== Lac (Lachesin) in Drosophila melanogaster ==

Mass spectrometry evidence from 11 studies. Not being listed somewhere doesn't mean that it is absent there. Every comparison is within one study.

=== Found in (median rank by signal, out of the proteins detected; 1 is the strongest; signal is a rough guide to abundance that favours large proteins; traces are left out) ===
- head — no. 870 of 4600 (4 studies, 330 to 1500)
- prepupa — no. 1500 of 6900 (1 study)
- embryo — no. 810 of 1600 (1 study)
- whole body — no. 1500 of 4900 (2 studies, 1400 to 1700)
- male accessory gland — no. 930 of 1600 (1 study)
- testis — no. 2100 of 5700 (1 study)
- S2R+ cells — no. 2100 of 4200 (1 study)
- larva — no. 2900 of 5100 (2 studies, 2700 to 3100)